At5g30145 (At5g30490), Arabidopsis thaliana

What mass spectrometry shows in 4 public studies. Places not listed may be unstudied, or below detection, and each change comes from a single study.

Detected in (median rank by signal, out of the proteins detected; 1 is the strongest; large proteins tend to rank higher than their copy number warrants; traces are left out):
  mature pollen [rank 1400 of 3700 (1 study)]
  whole plant [rank 2600 of 10000 (1 study)]

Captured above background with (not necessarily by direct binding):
  GBPL3-TurboID-3HA pull-down vs wild-type control pull-down [streptavidin pull-downs from biotin-treated 7-day-old Arabidopsis thaliana seedlings]: quantified only in GBPL3 bait (n=2)
  histone H2B-TurboID pull-down vs nuclear TurboID-YFP control [biotin-labelled streptavidin pull-downs from transgenic Arabidopsis thaliana seedlings expressing nuclear TurboID-YFP]: 2.6-fold (n=3)